# SAOUHSC_00862 (DUF1027 domain-containing protein), Staphylococcus aureus [Q2FZX3]

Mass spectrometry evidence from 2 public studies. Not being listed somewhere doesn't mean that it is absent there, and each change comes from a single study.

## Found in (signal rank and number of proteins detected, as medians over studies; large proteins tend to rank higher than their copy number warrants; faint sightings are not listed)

- cultured cells  no. 970 of 1500 (2 studies, 840 to 1100)

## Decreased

- A549 cell infection environment vs TSB medium, in ciprofloxacin-resistant Staphylococcus aureus (strain NCTC 8325 background): 1.8-fold (n=3)
- A549 cell infection environment vs TSB medium, in ciprofloxacin-sensitive Staphylococcus aureus (strain NCTC 8325 background): 1.8-fold (n=3)